H2BC15 Histone H2B, Equus caballus [A0A9L0QXG3]

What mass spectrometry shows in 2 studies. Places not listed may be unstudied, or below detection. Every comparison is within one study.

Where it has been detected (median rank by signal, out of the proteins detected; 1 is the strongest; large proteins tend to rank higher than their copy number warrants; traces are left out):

* articular cartilage | rank 42 of 3000 (1 study)
* superficial digital flexor tendon | rank 140 of 4600 (1 study)
* common digital extensor tendon | rank 320 of 3800 (1 study)
* deep digital flexor tendon | rank 460 of 3900 (1 study)

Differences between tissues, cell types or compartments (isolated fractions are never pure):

* Equus caballus | superficial digital flexor tendon vs common digital extensor tendon | 2.6-fold higher (n=19)